Title: C4B63_30g190, Putative 60S ribosomal protein L23a in Trypanosoma cruzi

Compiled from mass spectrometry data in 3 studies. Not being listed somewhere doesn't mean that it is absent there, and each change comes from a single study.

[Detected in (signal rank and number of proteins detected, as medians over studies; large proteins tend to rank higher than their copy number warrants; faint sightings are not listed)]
• trypomastigotes; #130 of 2300 (1 study)
• cultured cells; #500 of 3200 (1 study)
• cultured cells (Trypanosoma cruzi with Rattus norvegicus); #1500 of 3100 (1 study)

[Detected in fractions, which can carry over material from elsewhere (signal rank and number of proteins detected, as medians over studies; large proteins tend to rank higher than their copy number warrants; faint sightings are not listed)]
• cultured cells, soluble fraction; #400 of 2000 (1 study)

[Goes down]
• Trypanosoma cruzi Sylvio X10 metacyclic trypomastigotes purified from culture vs Trypanosoma cruzi Sylvio X10 epimastigotes from axenic culture; metacyclic trypomastigotes vs epimastigotes: 13-fold (n=4)
• Trypanosoma cruzi Sylvio X10 amastigotes purified from infected H9-C2 cardiomyocyte cultures vs Trypanosoma cruzi Sylvio X10 epimastigotes from axenic culture; amastigotes vs epimastigotes: 4.5-fold (n=4)
• Trypanosoma cruzi Sylvio X10 cell culture-derived trypomastigotes from infected H9-C2 cardiomyocyte cultures vs Trypanosoma cruzi Sylvio X10 epimastigotes from axenic culture; cell-derived trypomastigotes vs epimastigotes: 2.4-fold (n=4)